**I79_009483 (Iron-sulfur cluster assembly 1 homolog, mitochondrial) in Cricetulus griseus [G3HFW6]**

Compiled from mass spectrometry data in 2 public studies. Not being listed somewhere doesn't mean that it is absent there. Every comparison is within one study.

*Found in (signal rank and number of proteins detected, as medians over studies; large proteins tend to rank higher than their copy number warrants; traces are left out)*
  CHO-K1 cells [#3200 of 5500 (1 study)]
  CHO-K1GS cells [#3100 of 4700 (1 study)]

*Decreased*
  stationary phase (168 h) vs exponential growth phase (96 h), in non-antibody-producing CHO-K1GS cells grown in shake-flask culture: 1.7x (n=4)